# PF3D7_0729000 (Signal recognition particle subunit SRP9) in Plasmodium falciparum [C0H4Q0]

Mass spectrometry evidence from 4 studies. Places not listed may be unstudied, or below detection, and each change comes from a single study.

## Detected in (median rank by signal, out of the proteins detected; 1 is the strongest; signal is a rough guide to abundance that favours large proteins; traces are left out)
- asexual blood stage (Plasmodium falciparum with Homo sapiens); rank 1500 of 5900 (1 study)
- cultured cells (Plasmodium falciparum with Homo sapiens); rank 1100 of 2500 (1 study)
- cultured cells; rank 1500 of 3800 (2 studies, 1100 to 1900)
- gametocytes; rank 2800 of 4300 (1 study)